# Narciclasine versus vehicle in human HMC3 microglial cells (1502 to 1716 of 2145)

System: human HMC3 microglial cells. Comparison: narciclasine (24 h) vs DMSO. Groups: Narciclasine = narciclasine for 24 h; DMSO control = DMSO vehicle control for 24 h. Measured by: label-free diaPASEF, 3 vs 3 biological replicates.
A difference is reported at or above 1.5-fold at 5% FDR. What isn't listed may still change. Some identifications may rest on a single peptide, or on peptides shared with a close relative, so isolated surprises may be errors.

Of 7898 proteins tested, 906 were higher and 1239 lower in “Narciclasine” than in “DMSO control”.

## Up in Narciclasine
CTSB (Cathepsin B): 1.6×; PDHB (Pyruvate dehydrogenase E1 component subunit beta, mitochondrial): 1.6×; ATP5PF (ATP synthase peripheral stalk subunit F6, mitochondrial): 1.6×; EMC6 (ER membrane protein complex subunit 6): 1.6×; ECI2 (Enoyl-CoA delta isomerase 2): 1.6×; ABHD11 (sn-1-specific diacylglycerol lipase ABHD11): 1.6×; PGAM5 (Serine/threonine-protein phosphatase PGAM5, mitochondrial): 1.6×; ATL3 (Atlastin-3): 1.6×; CGAS (Cyclic GMP-AMP synthase): 1.6×; MACROH2A1 (Core histone macro-H2A.1): 1.6×; NUBPL (Iron-sulfur cluster transfer protein NUBPL): 1.5×; SPIN2A/SPIN2B (Spindlin-2A): 1.5×; C6orf120 (UPF0669 protein C6orf120): 1.5×; RBM12B (RNA-binding protein 12B): 1.5×; OGFOD3 (2-oxoglutarate and iron-dependent oxygenase domain-containing protein 3): 1.5×; MT-ND2 (NADH-ubiquinone oxidoreductase chain 2): 1.5×; DDX21 (Nucleolar RNA helicase 2): 1.5×; ATAD3B/ATAD3A (ATPase family AAA domain-containing protein 3B): 1.5×; ALDH7A1 (Alpha-aminoadipic semialdehyde dehydrogenase): 1.5×.
NGRN (Neugrin): 1.5×; BAZ1B (Tyrosine-protein kinase BAZ1B): 1.5×; RBM28 (RNA-binding protein 28): 1.5×; RPS19BP1 (Active regulator of SIRT1): 1.5×; TIMM13 (Mitochondrial import inner membrane translocase subunit Tim13): 1.5×; LYRM4 (LYR motif-containing protein 4): 1.5×; KRR1 (KRR1 small subunit processome component homolog): 1.5×; MRPL13 (Large ribosomal subunit protein uL13m): 1.5×; UQCRC2 (Cytochrome b-c1 complex subunit 2, mitochondrial): 1.5×; TXNRD2 (Thioredoxin reductase 2, mitochondrial): 1.5×; TMEM205 (Transmembrane protein 205): 1.5×; DDX10 (Probable ATP-dependent RNA helicase DDX10): 1.5×; NVL (Nuclear valosin-containing protein-like): 1.5×; SUCLA2 (Succinate--CoA ligase [ADP-forming] subunit beta, mitochondrial): 1.5×; DDX39B (Spliceosome RNA helicase DDX39B): 1.5×; CCDC51 (Mitochondrial potassium channel): 1.5×; MRPL12 (Large ribosomal subunit protein bL12m): 1.5×; BRIX1 (Ribosome biogenesis protein BRX1 homolog): 1.5×; CCDC47 (PAT complex subunit CCDC47): 1.5×.
CDCA8 (Borealin): 1.5×; CIRBP (Cold-inducible RNA-binding protein): 1.5×; ACADSB (Short/branched chain specific acyl-CoA dehydrogenase, mitochondrial): 1.5×; CDIPT (CDP-diacylglycerol--inositol 3-phosphatidyltransferase): 1.5×; HNRNPH1 (Heterogeneous nuclear ribonucleoprotein H): 1.5×; RBM6 (RNA-binding protein 6): 1.5×; TMEM87A (Transmembrane protein 87A): 1.5×; DDX27 (Probable ATP-dependent RNA helicase DDX27): 1.5×; TMCC1 (Transmembrane and coiled-coil domains protein 1): 1.5×; DDX28 (Probable ATP-dependent RNA helicase DDX28): 1.5×; BRD10 (Uncharacterized bromodomain-containing protein 10): 1.5×; CYP20A1 (Cytochrome P450 20A1): 1.5×; DDX31 (ATP-dependent DNA helicase DDX31): 1.5×; NUP133 (Nuclear pore complex protein Nup133): 1.5×; ACAT1 (Acetyl-CoA acetyltransferase, mitochondrial): 1.5×; MBLAC2 (Acyl-coenzyme A thioesterase MBLAC2): 1.5×; FMC1 (Protein FMC1 homolog): 1.5×; DBT (Lipoamide acyltransferase component of branched-chain alpha-keto acid dehydrogenase complex, mitochondrial): 1.5×; CRYZ (Quinone oxidoreductase): 1.5×.
POFUT1 (GDP-fucose protein O-fucosyltransferase 1): 1.5×; PTPMT1 (Phosphatidylglycerophosphatase and protein-tyrosine phosphatase 1): 1.5×; OCC1 (Overexpressed in colon carcinoma 1 protein): 1.5×; RMDN1 (Regulator of microtubule dynamics protein 1): 1.5×; KIF22 (Kinesin-like protein KIF22): 1.5×; TEFM (Transcription elongation factor, mitochondrial): 1.5×; ATP6V0A2 (V-type proton ATPase 116 kDa subunit a 2): 1.5×; TMEM68 (DGAT1/2-independent enzyme synthesizing storage lipids): 1.5×; PET117 (Protein PET117 homolog, mitochondrial): 1.5×; GPAA1 (GPI-anchor transamidase component GPAA1): 1.5×; RAB7A (Ras-related protein Rab-7a): 1.5×; TIMM22 (Mitochondrial import inner membrane translocase subunit Tim22): 1.5×; PNN (Pinin): 1.5×; SLC25A5/SLC25A6 (ADP/ATP translocase 2): 1.5×; PWP2 (Periodic tryptophan protein 2 homolog): 1.5×; ETFRF1 (Electron transfer flavoprotein regulatory factor 1): 1.5×; ALDH5A1 (Succinate-semialdehyde dehydrogenase, mitochondrial): 1.5×; POR (NADPH--cytochrome P450 reductase): 1.5×; D2HGDH (D-2-hydroxyglutarate dehydrogenase, mitochondrial): 1.5×.
PDPR (Pyruvate dehydrogenase phosphatase regulatory subunit, mitochondrial): 1.5×; SNW1 (SNW domain-containing protein 1): 1.5×; CPT1C (Palmitoyl thioesterase CPT1C): 1.5×; TFB1M (Dimethyladenosine transferase 1, mitochondrial): 1.5×; MANBAL (Protein MANBAL): 1.5×; LPGAT1 (Acyl-CoA:lysophosphatidylglycerol acyltransferase 1): 1.5×; PDCD7 (Programmed cell death protein 7): 1.5×; SLC29A1 (Equilibrative nucleoside transporter 1): 1.5×; CDC40 (Pre-mRNA-processing factor 17): 1.5×; ILF2 (Interleukin enhancer-binding factor 2): 1.5×; MRPL19 (Large ribosomal subunit protein bL19m): 1.5×; CCDC90B (Coiled-coil domain-containing protein 90B, mitochondrial): 1.5×; ATP6V0C (V-type proton ATPase 16 kDa proteolipid subunit c): 1.5×; ARMC10 (Armadillo repeat-containing protein 10): 1.5×; RALYL (RNA-binding Raly-like protein): 1.5×; ZBTB10 (Zinc finger and BTB domain-containing protein 10): 1.5×; MYO19 (Unconventional myosin-XIX): 1.5×; NDUFA7 (NADH dehydrogenase [ubiquinone] 1 alpha subcomplex subunit 7): 1.5×; MRPL47 (Large ribosomal subunit protein uL29m): 1.5×.
MLLT6 (Protein AF-17): 1.5×; TRAP1 (Heat shock protein 75 kDa, mitochondrial): 1.5×; MICOS10 (MICOS complex subunit MIC10): 1.5×; CCNY (Cyclin-Y): 1.5×; GCDH (Glutaryl-CoA dehydrogenase, mitochondrial): 1.5×; C2CD2L (Phospholipid transfer protein C2CD2L): 1.5×; SRPRB (Signal recognition particle receptor subunit beta): 1.5×; NUP43 (Nucleoporin Nup43): 1.5×; POLR1E (DNA-directed RNA polymerase I subunit RPA49): 1.5×; TAMM41 (Phosphatidate cytidylyltransferase, mitochondrial): 1.5×; POM121C/POM121 (Nuclear envelope pore membrane protein POM 121C): 1.5×; ATF4 (Cyclic AMP-dependent transcription factor ATF-4): 1.5×; MTERF3 (Transcription termination factor 3, mitochondrial): 1.5×.

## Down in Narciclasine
NINL (Ninein-like protein): 1.7×; LYSMD2 (LysM and putative peptidoglycan-binding domain-containing protein 2): 1.7×; SMAD5 (Mothers against decapentaplegic homolog 5): 1.7×; SDC4 (Syndecan-4): 1.7×; UBR2 (E3 ubiquitin-protein ligase UBR2): 1.7×; MCMBP (Mini-chromosome maintenance complex-binding protein): 1.7×; CASP2 (Caspase-2): 1.7×; TUBA1A (Tubulin alpha-1A chain): 1.7×; RASAL2 (Ras GTPase-activating protein nGAP): 1.7×; LRCH3 (DISP complex protein LRCH3): 1.7×; TMEM9 (Proton-transporting V-type ATPase complex assembly regulator TMEM9): 1.7×; MAPK7 (Mitogen-activated protein kinase 7): 1.7×; RANBP6 (Ran-binding protein 6): 1.7×; CDKN2A (Cyclin-dependent kinase inhibitor 2A): 1.7×; SNF8 (Vacuolar-sorting protein SNF8): 1.7×; PRELID3B (PRELI domain containing protein 3B): 1.7×; PAPSS2 (Bifunctional 3'-phosphoadenosine 5'-phosphosulfate synthase 2): 1.7×; TKT (Transketolase): 1.7×; MASTL (Serine/threonine-protein kinase greatwall): 1.7×; UGCG (Ceramide glucosyltransferase): 1.7×; MED18 (Mediator of RNA polymerase II transcription subunit 18): 1.7×; FAAP100 (Fanconi anemia core complex-associated protein 100): 1.7×; FOXJ2 (Forkhead box protein J2): 1.7×; COG1 (Conserved oligomeric Golgi complex subunit 1): 1.7×.
ARL6IP4 (ADP-ribosylation factor-like protein 6-interacting protein 4): 1.7×; GON7 (EKC/KEOPS complex subunit GON7): 1.7×; VPS33A (Vacuolar protein sorting-associated protein 33A): 1.7×; HUWE1 (E3 ubiquitin-protein ligase HUWE1): 1.7×; DHX16 (Pre-mRNA-splicing factor ATP-dependent RNA helicase DHX16): 1.7×; IQGAP3 (Ras GTPase-activating-like protein IQGAP3): 1.7×; GTF2E1 (General transcription factor IIE subunit 1): 1.7×; GTPBP1 (GTP-binding protein 1): 1.7×; CHMP4B (Charged multivesicular body protein 4b): 1.7×; EEF1D (Elongation factor 1-delta): 1.7×; PSMG1 (Proteasome assembly chaperone 1): 1.7×; REEP2 (Receptor expression-enhancing protein 2): 1.7×; MMP14 (Matrix metalloproteinase-14): 1.7×; CEP83 (Centrosomal protein of 83 kDa): 1.7×; RTF1 (RNA polymerase-associated protein RTF1 homolog): 1.7×; TGFB2 (Transforming growth factor beta-2 proprotein): 1.7×; PARP14 (Protein mono-ADP-ribosyltransferase PARP14): 1.7×; MAP4K3 (Mitogen-activated protein kinase kinase kinase kinase 3): 1.7×; OGFR (Opioid growth factor receptor): 1.7×; POLR2F (DNA-directed RNA polymerases I, II, and III subunit RPABC2): 1.7×; G6PC3 (Glucose-6-phosphatase 3): 1.7×; CTTNBP2NL (CTTNBP2 N-terminal-like protein): 1.7×; TCP11L1 (T-complex protein 11-like protein 1): 1.7×; LDLR (Low-density lipoprotein receptor): 1.7×.
SH3PXD2B (SH3 and PX domain-containing protein 2B): 1.7×; HAPLN3 (Hyaluronan and proteoglycan link protein 3): 1.7×; SHROOM1 (Protein Shroom1): 1.7×; USP8 (Ubiquitin carboxyl-terminal hydrolase 8): 1.7×; UBAP2L (Ubiquitin-associated protein 2-like): 1.7×; ERCC2 (General transcription and DNA repair factor IIH helicase subunit XPD): 1.7×; ACD (Adrenocortical dysplasia protein homolog): 1.7×; KLC4 (Kinesin light chain 4): 1.7×; BIN1/AMPH (Myc box-dependent-interacting protein 1): 1.7×; KIFBP (KIF-binding protein): 1.7×; ABHD14A (Protein ABHD14A): 1.7×; HMBOX1 (Homeobox-containing protein 1): 1.7×; USP28 (Ubiquitin carboxyl-terminal hydrolase 28): 1.7×; XPO6 (Exportin-6): 1.7×; RNF149 (E3 ubiquitin-protein ligase RNF149): 1.7×; ARMCX4 (Armadillo repeat-containing X-linked protein 4): 1.7×; CETN3 (Centrin-3): 1.7×; PSME4 (Proteasome activator complex subunit 4): 1.7×; DPYSL3/DPYSL2 (Dihydropyrimidinase-related protein 3): 1.7×; LRBA (Lipopolysaccharide-responsive and beige-like anchor protein): 1.7×; SETD3 (Actin-histidine N-methyltransferase): 1.7×; WASHC2A/WASHC2C (WASH complex subunit 2A): 1.7×; FBN1/FBN2 (Fibrillin-1): 1.7×; NRDC (Nardilysin): 1.7×.
OAT (Ornithine aminotransferase, mitochondrial): 1.7×; LIMCH1 (LIM and calponin homology domains-containing protein 1): 1.7×; AKAP13 (A-kinase anchor protein 13): 1.7×; ATF2 (Cyclic AMP-dependent transcription factor ATF-2): 1.7×; TMSB10 (Thymosin beta-10): 1.7×; EIF2A (Eukaryotic translation initiation factor 2A): 1.7×; RNF213 (E3 ubiquitin-protein ligase RNF213): 1.7×; CEP170B (Centrosomal protein of 170 kDa protein B): 1.7×; QSER1 (Glutamine and serine-rich protein 1): 1.7×; IRF2 (Interferon regulatory factor 2): 1.7×; UBE3A (Ubiquitin-protein ligase E3A): 1.7×; AHDC1 (Transcription factor Gibbin): 1.7×; TXNDC15 (Thioredoxin domain-containing protein 15): 1.7×; OSBPL2 (Oxysterol-binding protein-related protein 2): 1.7×; NAA35 (N-alpha-acetyltransferase 35, NatC auxiliary subunit): 1.7×; RHPN2 (Rhophilin-2): 1.7×; DNAJC6 (Auxilin): 1.7×; COG5 (Conserved oligomeric Golgi complex subunit 5): 1.7×; CUL2 (Cullin-2): 1.7×; HPF1 (Histone PARylation factor 1): 1.7×; USP24 (Ubiquitin carboxyl-terminal hydrolase 24): 1.7×; UBE2D3/UBE2D2 (Ubiquitin-conjugating enzyme E2 D3): 1.7×; CNOT6L (CCR4-NOT transcription complex subunit 6-like): 1.7×; TCF12 (Transcription factor 12): 1.7×.
ILKAP (Integrin-linked kinase-associated serine/threonine phosphatase 2C): 1.7×; FOXP1 (Forkhead box protein P1): 1.7×; BRD2 (Bromodomain-containing protein 2): 1.7×; NACA (Nascent polypeptide-associated complex subunit alpha, muscle-specific form): 1.7×; STAT3 (Signal transducer and activator of transcription 3): 1.7×; POLE (DNA polymerase epsilon catalytic subunit A): 1.7×; LIN54 (Protein lin-54 homolog): 1.7×; ANP32E (Acidic leucine-rich nuclear phosphoprotein 32 family member E): 1.7×; PSME3 (Proteasome activator complex subunit 3): 1.7×; RNGTT (mRNA-capping enzyme): 1.7×; OGT (UDP-N-acetylglucosamine--peptide N-acetylglucosaminyltransferase 110 kDa subunit): 1.7×.